== Zymomonas mobilis Import inner membrane translocase subunit Tim44 (ZMO1636) ==

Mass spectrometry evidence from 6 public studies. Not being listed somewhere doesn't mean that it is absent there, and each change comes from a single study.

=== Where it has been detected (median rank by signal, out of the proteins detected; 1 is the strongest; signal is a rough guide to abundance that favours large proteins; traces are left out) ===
cultured cells: rank 690 of 1500 (6 studies, 610 to 880)

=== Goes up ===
Zymomonas mobilis ZM4 cultures grown anaerobically | 0.15 M isobutanol vs untreated minimal medium | 2-fold (n=4)

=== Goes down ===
cell pellets of Zymomonas mobilis ZM4 expressing Caulobacter crescentus glycosyl hydrolase GH3 | cellobiose-adapted growth vs glucose growth | 3.2-fold (n=3)
extracellular fraction (culture supernatant) of Zymomonas mobilis ZM4 expressing Caulobacter crescentus glycosyl hydrolase GH3 | cellobiose-adapted growth vs glucose growth | 1.7-fold (n=3)
anaerobic minimal-medium cultures of Zymomonas mobilis ZM4 grown on glucose | ammonium-limited shift to N2 fixation (2 h) vs ammonium-replete control at 2 h | 1.7-fold (n=2)